Title: Dipeptidyl-peptidase V (RHTO_02105) in Rhodotorula toruloides [M7XBW2]

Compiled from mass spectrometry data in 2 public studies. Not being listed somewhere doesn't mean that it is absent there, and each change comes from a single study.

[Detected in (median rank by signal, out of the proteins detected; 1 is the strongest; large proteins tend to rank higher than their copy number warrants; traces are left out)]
- cultured cells [rank 1200 of 3000 (2 studies, 710 to 1700)]

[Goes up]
- Rhodotorula toruloides CBS 14 cells grown in batch bioreactor cultures under nitrogen limitation | xylose vs glucose as sole carbon source | 2.2-fold (n=3)
- Rhodotorula toruloides cells grown on xylose in batch bioreactors | 168 h late stationary phase vs 48 h exponential phase | 1.9-fold (n=3)